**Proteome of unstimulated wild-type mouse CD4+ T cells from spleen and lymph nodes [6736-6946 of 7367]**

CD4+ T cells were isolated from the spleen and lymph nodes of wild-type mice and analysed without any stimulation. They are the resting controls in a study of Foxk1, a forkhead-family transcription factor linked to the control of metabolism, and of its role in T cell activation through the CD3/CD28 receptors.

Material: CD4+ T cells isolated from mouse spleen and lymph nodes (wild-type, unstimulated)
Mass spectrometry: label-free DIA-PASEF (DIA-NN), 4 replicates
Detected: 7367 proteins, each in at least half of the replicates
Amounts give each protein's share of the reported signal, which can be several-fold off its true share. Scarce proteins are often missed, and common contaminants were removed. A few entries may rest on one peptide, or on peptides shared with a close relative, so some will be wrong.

| rank | symbol | protein id | protein | amount (ppm) |
| --- | --- | --- | --- | --- |
| 6736 | Vps13b | Q80TY5 | Intermembrane lipid transfer protein VPS13B | 7 |
| 6737 | Rnf34 | Q99KR6 | E3 ubiquitin-protein ligase RNF34 | 7 |
| 6738 | Rbpms | Q9WVB0 | RNA-binding protein with multiple splicing | 7 |
| 6739 | Dcaf4 | A0A1Y7VNZ0 | DDB1 and CUL4-associated factor 4 | 7 |
| 6740 | Uxt | Q9WTZ0 | Protein UXT | 7 |
| 6741 | Rimoc1 | Q8BR90 | RAB7A-interacting MON1-CCZ1 complex subunit 1 | 7 |
| 6742 | Shcbp1 | Q9Z179 | SHC SH2 domain-binding protein 1 | 7 |
| 6743 | Plin1 | Q8CGN5 | Perilipin-1 | 7 |
| 6744 | Zc3h10 | Q8R205 | Zinc finger CCCH domain-containing protein 10 | 7 |
| 6745 | Armcx3 | Q8BHS6 | Armadillo repeat-containing X-linked protein 3 | 7 |
| 6746 | Minpp1 | Q9Z2L6 | Multiple inositol polyphosphate phosphatase 1 | 6.9 |
| 6747 | Rxra | P28700 | Retinoic acid receptor RXR-alpha | 6.9 |
| 6748 | Pcgf5 | Q3UK78 | Polycomb group RING finger protein 5 | 6.9 |
| 6749 | Twnk | Q8CIW5 | Twinkle mtDNA helicase | 6.9 |
| 6750 | Txk | P42682 | Tyrosine-protein kinase TXK | 6.9 |
| 6751 | Zeb2 | Q9R0G7 | Zinc finger E-box-binding homeobox 2 | 6.9 |
| 6752 | Pik3cb | Q8BTI9 | Phosphatidylinositol 4,5-bisphosphate 3-kinase catalytic subunit beta isoform | 6.9 |
| 6753 | Fam117b | Q3U3E2 | Protein FAM117B | 6.9 |
| 6754 | Micall1 | Q8BGT6 | MICAL-like protein 1 | 6.9 |
| 6755 | Gpbp1l1 | Q6NZP2 | Vasculin-like protein 1 | 6.8 |
| 6756 | Hace1 | Q3U0D9 | E3 ubiquitin-protein ligase HACE1 | 6.8 |
| 6757 | Gnb1l | Q9EQ15 | Guanine nucleotide-binding protein subunit beta-like protein 1 | 6.8 |
| 6758 | Kcnn4 | O89109 | Intermediate conductance calcium-activated potassium channel protein 4 | 6.8 |
| 6759 | Synpo2l | Q8BWB1 | Synaptopodin 2-like protein | 6.8 |
| 6760 | Fbll1 | Q80WS3 | RNA 2'-O-methyltransferase FBLL1 | 6.8 |
| 6761 | Pbk | Q9JJ78 | Lymphokine-activated killer T-cell-originated protein kinase | 6.8 |
| 6762 | Rc3h1 | Q4VGL6 | Roquin-1 | 6.8 |
| 6763 | Amy1 | P00687 | Alpha-amylase 1 | 6.8 |
| 6764 | Rnf138 | Q9CQE0 | E3 ubiquitin-protein ligase RNF138 | 6.8 |
| 6765 | Ankrd49 | Q8VE42 | Ankyrin repeat domain-containing protein 49 | 6.8 |
| 6766 | Igkv4-57 | A0A0A6YYE7 | Immunoglobulin kappa variable 4-57 | 6.8 |
| 6767 | Sec24d | Q6NXL1 | Sec24-related gene family, member D (S. cerevisiae) | 6.8 |
| 6768 | Txnip | Q8BG60 | Thioredoxin-interacting protein | 6.8 |
| 6769 | Ppic | P30412 | Peptidyl-prolyl cis-trans isomerase C | 6.8 |
| 6770 | Ap4m1 | Q9JKC7 | AP-4 complex subunit mu-1 | 6.7 |
| 6771 | Zmym5 | Q3U2E2 | Zinc finger MYM-type protein 5 | 6.7 |
| 6772 | Tmem41a | Q9D8U2 | Transmembrane protein 41A | 6.7 |
| 6773 | Jmy | Q9QXM1 | Junction-mediating and -regulatory protein | 6.7 |
| 6774 | Gstcd | Q5RL51 | Glutathione S-transferase C-terminal domain-containing protein | 6.7 |
| 6775 | Alkbh7 | Q9D6Z0 | Alpha-ketoglutarate-dependent dioxygenase alkB homolog 7, mitochondrial | 6.7 |
| 6776 | Lrrc8d | Q8BGR2 | Volume-regulated anion channel subunit LRRC8D | 6.7 |
| 6777 | Znf691 | Q3TDE8 | Zinc finger protein 691 | 6.7 |
| 6778 | Gorasp1 | Q91X51 | Golgi reassembly-stacking protein 1 | 6.7 |
| 6779 | Calcrl | Q9R1W5 | Calcitonin gene-related peptide type 1 receptor | 6.7 |
| 6780 | Phf20 | Q8BLG0 | PHD finger protein 20 | 6.7 |
| 6781 | A630089N07Rik | A0A338P6Q3 | RIKEN cDNA A630089N07 gene | 6.6 |
| 6782 | Acp2 | P24638 | Lysosomal acid phosphatase | 6.6 |
| 6783 | Prepl | Q8C167 | Prolyl endopeptidase-like | 6.6 |
| 6784 | Cenpp | Q9CZ92 | Centromere protein P | 6.6 |
| 6785 | Kifbp | Q6ZPU9 | KIF-binding protein | 6.6 |
| 6786 | Nudt7 | Q99P30 | Peroxisomal coenzyme A diphosphatase NUDT7 | 6.6 |
| 6787 | Ap4s1 | Q9WVL1 | AP-4 complex subunit sigma-1 | 6.6 |
| 6788 | Zfp958 | F6R9A8 | Zinc finger protein 958 | 6.6 |
| 6789 | Fam111a | Q9D2L9 | Serine protease FAM111A | 6.6 |
| 6790 | Cdh13 | Q9WTR5 | Cadherin-13 | 6.6 |
| 6791 | Tacc3 | Q9JJ11 | Transforming acidic coiled-coil-containing protein 3 | 6.6 |
| 6792 | Cacnb1 | Q8R3Z5 | Voltage-dependent L-type calcium channel subunit beta-1 | 6.6 |
| 6793 | Mms22l | B1AUR6 | Protein MMS22-like | 6.6 |
| 6794 | Gm55359 | A0A2I3BQS8 | Predicted gene, 55359 | 6.6 |
| 6795 | Gins2 | Q9D600 | DNA replication complex GINS protein PSF2 | 6.5 |
| 6796 | Rlf | A2A7F4 | Rearranged L-myc fusion sequence | 6.5 |
| 6797 | Asb3 | Q9WV72 | Ankyrin repeat and SOCS box protein 3 | 6.5 |
| 6798 | Tysnd1 | Q9DBA6 | Peroxisomal leader peptide-processing protease | 6.5 |
| 6799 | Ercc6l | Q8BHK9 | DNA excision repair protein ERCC-6-like | 6.5 |
| 6800 | Elovl1 | Q9JLJ5 | Very long chain fatty acid elongase 1 | 6.5 |
| 6801 | Pex26 | Q8BGI5 | Peroxisome assembly protein 26 | 6.5 |
| 6802 | Slx4 | Q6P1D7 | Structure-specific endonuclease subunit SLX4 | 6.5 |
| 6803 | Gys1 | Q9Z1E4 | Glycogen [starch] synthase, muscle | 6.5 |
| 6804 | Gatb | Q99JT1 | Glutamyl-tRNA(Gln) amidotransferase subunit B, mitochondrial | 6.5 |
| 6805 | Plekha1 | Q8BUL6 | Pleckstrin homology domain-containing family A member 1 | 6.5 |
| 6806 | Sphk2 | Q9JIA7 | Sphingosine kinase 2 | 6.5 |
| 6807 | Zfp874b | Q7M6X2 | Zinc finger protein 874b | 6.5 |
| 6808 | Slc35f6 | Q8VE96 | Solute carrier family 35 member F6 | 6.5 |
| 6809 | Ighd | A0A0A6YW14 | Immunoglobulin heavy constant delta | 6.4 |
| 6810 | Nckap5l | Q6GQX2 | Nck-associated protein 5-like | 6.4 |
| 6811 | Cpeb4 | Q7TN98 | Cytoplasmic polyadenylation element-binding protein 4 | 6.4 |
| 6812 | Epg5 | Q80TA9 | Ectopic P granules protein 5 homolog | 6.4 |
| 6813 | Jarid2 | Q62315 | Protein Jumonji | 6.4 |
| 6814 | Tet3 | Q8BG87 | Methylcytosine dioxygenase TET3 | 6.4 |
| 6815 | P18528 | P18528 | Ig heavy chain V region 6.96 | 6.4 |
| 6816 | Tmem129 | Q8K304 | E3 ubiquitin-protein ligase TM129 | 6.4 |
| 6817 | Irf1 | P15314 | Interferon regulatory factor 1 | 6.4 |
| 6818 | 1110059E24Rik | J3QNR9 | RIKEN cDNA 1110059E24 gene | 6.4 |
| 6819 | Niban2 | Q8R1F1 | Protein Niban 2 | 6.4 |
| 6820 | Tubgcp5 | Q8BKN5 | Gamma-tubulin complex component 5 | 6.4 |
| 6821 | Ccdc91 | Q9D8L5 | Coiled-coil domain-containing protein 91 | 6.4 |
| 6822 | Mtnap1 | Q6PIX9 | Mitochondrial nucleoid-associated protein 1 | 6.4 |
| 6823 | Ncoa7 | Q6DFV7 | Nuclear receptor coactivator 7 | 6.3 |
| 6824 | Jph2 | Q9ET78 | Junctophilin-2 | 6.3 |
| 6825 | Serinc1 | Q9QZI8 | Serine incorporator 1 | 6.3 |
| 6826 | Jpt1 | P97825 | Jupiter microtubule associated homolog 1 | 6.3 |
| 6827 | Mcph1 | Q7TT79 | Microcephalin | 6.3 |
| 6828 | Ccdc82 | Q6PG04 | Coiled-coil domain-containing protein 82 | 6.3 |
| 6829 | Cmip | Q9D486 | C-Maf-inducing protein | 6.3 |
| 6830 | Aldob | Q91Y97 | Fructose-bisphosphate aldolase B | 6.3 |
| 6831 | Q0VG49 | Q0VG49 | Uncharacterized protein C15orf61 homolog | 6.3 |
| 6832 | Kdm4c | Q8VCD7 | Lysine-specific demethylase 4C | 6.3 |
| 6833 | Ptchd4 | B9EKX1 | Patched domain-containing protein 4 | 6.3 |
| 6834 | Arhgap5 | P97393 | Rho GTPase-activating protein 5 | 6.3 |
| 6835 | Usp43 | Q8BUM9 | Ubiquitin carboxyl-terminal hydrolase 43 | 6.2 |
| 6836 | Trps1 | Q925H1 | Zinc finger transcription factor Trps1 | 6.2 |
| 6837 | Spc25 | Q3UA16 | Kinetochore protein Spc25 | 6.2 |
| 6838 | Faap100 | A2ACJ2 | Fanconi anemia core complex-associated protein 100 | 6.2 |
| 6839 | Tigd2 | Q0VBL1 | Tigger transposable element-derived protein 2 | 6.2 |
| 6840 | Traf7 | Q922B6 | E3 ubiquitin-protein ligase TRAF7 | 6.2 |
| 6841 | Ighv7-3 | A0A075B5R2 | Immunoglobulin heavy variable 7-3 | 6.2 |
| 6842 | Rad51ap1 | Q8C551 | RAD51-associated protein 1 | 6.2 |
| 6843 | Mynn | Q99MD8 | Myoneurin | 6.2 |
| 6844 | Ulk3 | Q3U3Q1 | Serine/threonine-protein kinase ULK3 | 6.1 |
| 6845 | 1110065P20Rik | V9GXF1 | RIKEN cDNA 1110065P20 gene | 6.1 |
| 6846 | Lin9 | Q8C735 | Protein lin-9 homolog | 6.1 |
| 6847 | Aldoc | P05063 | Fructose-bisphosphate aldolase C | 6.1 |
| 6848 | Dtnbp1 | Q91WZ8 | Dysbindin | 6.1 |
| 6849 | Unc119 | Q9Z2R6 | Protein unc-119 homolog A | 6.1 |
| 6850 | Trio | Q0KL02 | Triple functional domain protein | 6.1 |
| 6851 | Pdlim3 | A0A1B0GSX6 | PDZ and LIM domain protein 3 | 6.1 |
| 6852 | Ssh1 | Q76I79 | Protein phosphatase Slingshot homolog 1 | 6.1 |
| 6853 | Trim35 | Q8C006 | E3 ubiquitin-protein ligase TRIM35 | 6.1 |
| 6854 | Synpo | Q8CC35 | Synaptopodin | 6 |
| 6855 | Med11 | Q9D8C6 | Mediator of RNA polymerase II transcription subunit 11 | 6 |
| 6856 | Gprasp1 | Q5U4C1 | G-protein coupled receptor-associated sorting protein 1 | 6 |
| 6857 | Abca7 | Q91V24 | ATP-binding cassette sub-family A member 7 | 6 |
| 6858 | Egr1 | P08046 | Early growth response protein 1 | 6 |
| 6859 | Lrrc1 | Q80VQ1 | Leucine-rich repeat-containing protein 1 | 6 |
| 6860 | Rbbp9 | O88851 | Serine hydrolase RBBP9 | 6 |
| 6861 | Dus2 | Q9D7B1 | tRNA-dihydrouridine(20) synthase [NAD(P)+]-like | 6 |
| 6862 | Dock9 | Q8BIK4 | Dedicator of cytokinesis protein 9 | 6 |
| 6863 | Cuedc2 | Q9CXX9 | CUE domain-containing protein 2 | 5.9 |
| 6864 | Rap2a | Q80ZJ1 | Ras-related protein Rap-2a | 5.9 |
| 6865 | Ino80d | Q66JY2 | INO80 complex subunit D | 5.9 |
| 6866 | Mtatp6 | P00848 | ATP synthase F(0) complex subunit a | 5.9 |
| 6867 | Abcg1 | Q64343 | ATP-binding cassette sub-family G member 1 | 5.9 |
| 6868 | Itgae | Q60677 | Integrin alpha-E | 5.9 |
| 6869 | Ces1c | P23953 | Carboxylesterase 1C | 5.9 |
| 6870 | Gins4 | Q99LZ3 | DNA replication complex GINS protein SLD5 | 5.9 |
| 6871 | Fkbpl | O35450 | FK506-binding protein-like | 5.9 |
| 6872 | Zfp7 | Q3TFZ4 | Zinc finger protein 7 | 5.9 |
| 6873 | Nyap2 | Q8BM65 | Neuronal tyrosine-phosphorylated phosphoinositide-3-kinase adapter 2 | 5.8 |
| 6874 | Ap5b1 | Q3TAP4 | AP-5 complex subunit beta-1 | 5.8 |
| 6875 | Gins1 | Q9CZ15 | DNA replication complex GINS protein PSF1 | 5.8 |
| 6876 | Zfp1 | P08042 | Zinc finger protein 1 | 5.8 |
| 6877 | Soat1 | Q61263 | Sterol O-acyltransferase 1 | 5.8 |
| 6878 | Tns3 | Q5SSZ5 | Tensin-3 | 5.8 |
| 6879 | Mcm9 | Q2KHI9 | DNA helicase MCM9 | 5.8 |
| 6880 | Gpsm2 | Q8VDU0 | G-protein-signaling modulator 2 | 5.8 |
| 6881 | Egr3 | P43300 | Early growth response protein 3 | 5.8 |
| 6882 | Hsd17b7 | O88736 | 3-keto-steroid reductase/17-beta-hydroxysteroid dehydrogenase 7 | 5.8 |
| 6883 | H2-Oa | Q9QWV1 | H2-O alpha | 5.8 |
| 6884 | Cfp | P11680 | Properdin | 5.8 |
| 6885 | Fam117a | Q7TNF9 | Protein FAM117A | 5.8 |
| 6886 | Ptbp2 | Q91Z31 | Polypyrimidine tract-binding protein 2 | 5.7 |
| 6887 | Pign | Q9R1S3 | GPI ethanolamine phosphate transferase 1 | 5.7 |
| 6888 | Camsap2 | Q8C1B1 | Calmodulin-regulated spectrin-associated protein 2 | 5.7 |
| 6889 | Fbxo7 | Q3U7U3 | F-box only protein 7 | 5.7 |
| 6890 | Rnf115 | Q9D0C1 | E3 ubiquitin-protein ligase RNF115 | 5.7 |
| 6891 | Tmem115 | Q9WUH1 | Transmembrane protein 115 | 5.7 |
| 6892 | Cdc45 | Q9Z1X9 | Cell division control protein 45 homolog | 5.7 |
| 6893 | Psmg3 | Q9CZH3 | Proteasome assembly chaperone 3 | 5.7 |
| 6894 | Utp14b | Q6EJB6 | U3 small nucleolar RNA-associated protein 14 homolog B | 5.7 |
| 6895 | Map7 | D3YWN7 | Ensconsin | 5.7 |
| 6896 | Tmem38a | Q3TMP8 | Trimeric intracellular cation channel type A | 5.7 |
| 6897 | Smcr8 | Q3UMB5 | Guanine nucleotide exchange protein SMCR8 | 5.7 |
| 6898 | Shq1 | Q7TMX5 | Protein SHQ1 homolog | 5.7 |
| 6899 | Eapp | Q5BU09 | E2F-associated phosphoprotein | 5.7 |
| 6900 | Bag3 | Q9JLV1 | BAG family molecular chaperone regulator 3 | 5.7 |
| 6901 | Slc25a19 | Q9DAM5 | Mitochondrial thiamine pyrophosphate carrier | 5.6 |
| 6902 | Nr1h2 | Q60644 | Oxysterols receptor LXR-beta | 5.6 |
| 6903 | Bcl11a | Q9QYE3 | BCL11 transcription factor A | 5.6 |
| 6904 | Rnf8 | Q8VC56 | E3 ubiquitin-protein ligase RNF8 | 5.6 |
| 6905 | Ccndbp1 | Q3TVC7 | Cyclin-D1-binding protein 1 | 5.6 |
| 6906 | Fam193a | M0QWZ1 | Protein FAM193A | 5.6 |
| 6907 | Rcor3 | A0A0A6YXM5 | REST corepressor 3 | 5.5 |
| 6908 | Pou2af1 | Q64693 | POU domain class 2-associating factor 1 | 5.5 |
| 6909 | Atrn | Q9WU60 | Attractin | 5.5 |
| 6910 | Ighv5-12 | A0A075B5Q4 | Immunoglobulin heavy variable 5-12 | 5.5 |
| 6911 | Klhl40 | Q9D783 | Kelch-like protein 40 | 5.5 |
| 6912 | Rest | Q8VIG1 | RE1-silencing transcription factor | 5.5 |
| 6913 | Prx | O55103 | Periaxin | 5.5 |
| 6914 | Abcc4 | E9Q236 | ATP-binding cassette sub-family C member 4 | 5.5 |
| 6915 | Ccsap | Q8QZT2 | Centriole, cilia and spindle-associated protein | 5.4 |
| 6916 | Ppfibp1 | Q8C8U0 | Liprin-beta-1 | 5.4 |
| 6917 | Cks1b | P61025 | Cyclin-dependent kinases regulatory subunit 1 | 5.4 |
| 6918 | Slc16a3 | P57787 | Monocarboxylate transporter 4 | 5.4 |
| 6919 | Trdn | E9Q9K5 | Triadin | 5.4 |
| 6920 | Dcaf10 | A2AKB9 | DDB1- and CUL4-associated factor 10 | 5.4 |
| 6921 | Dapk3 | O54784 | Death-associated protein kinase 3 | 5.3 |
| 6922 | Rab39a | Q8BHD0 | Ras-related protein Rab-39A | 5.3 |
| 6923 | Cenpm | Q9CQA0 | Centromere protein M | 5.3 |
| 6924 | Dusp5 | Q1HL35 | Dual specificity protein phosphatase | 5.3 |
| 6925 | Gm13040 | Q4FZF9 | Predicted gene 13040 | 5.3 |
| 6926 | Fam151b | D3YUE4 | Protein FAM151B | 5.3 |
| 6927 | Ripk2 | P58801 | Receptor-interacting serine/threonine-protein kinase 2 | 5.3 |
| 6928 | Wdr90 | Q6ZPG2 | WD repeat-containing protein 90 | 5.3 |
| 6929 | Efcab12 | V9GXH0 | EF-hand calcium-binding domain 12 | 5.3 |
| 6930 | Cers6 | Q8C172 | Ceramide synthase 6 | 5.3 |
| 6931 | Mthfs | Q9D110 | 5-formyltetrahydrofolate cyclo-ligase | 5.2 |
| 6932 | Gpatch2 | Q7TQC7 | G patch domain-containing protein 2 | 5.2 |
| 6933 | Ahnak2 | E9PYB0 | AHNAK nucleoprotein 2 | 5.2 |
| 6934 | Trip10 | Q8CJ53 | Cdc42-interacting protein 4 | 5.2 |
| 6935 | Abhd14b | Q8VCR7 | Putative protein-lysine deacylase ABHD14B | 5.2 |
| 6936 | Vhl | P40338 | von Hippel-Lindau disease tumor suppressor | 5.2 |
| 6937 | Dus4l | Q32M08 | tRNA-dihydrouridine(20a/20b) synthase [NAD(P)+]-like | 5.2 |
| 6938 | Atpaf2 | Q91YY4 | ATP synthase mitochondrial F1 complex assembly factor 2 | 5.2 |
| 6939 | Sufu | Q9Z0P7 | Suppressor of fused homolog | 5.2 |
| 6940 | Bora | Q8BS90 | Protein aurora borealis | 5.2 |
| 6941 | Fuom | Q8R2K1 | Fucose mutarotase | 5.2 |
| 6942 | Arap2 | Q8BZ05 | Arf-GAP with Rho-GAP domain, ANK repeat and PH domain-containing protein 2 | 5.2 |
| 6943 | Helq | Q2VPA6 | Helicase POLQ-like | 5.2 |
| 6944 | C1qc | Q02105 | Complement C1q subcomponent subunit C | 5.1 |
| 6945 | Hacd1 | Q9QY80 | Very-long-chain (3R)-3-hydroxyacyl-CoA dehydratase 1 | 5.1 |
| 6946 | Chchd4 | Q8VEA4 | Mitochondrial intermembrane space import and assembly protein 40 | 5.1 |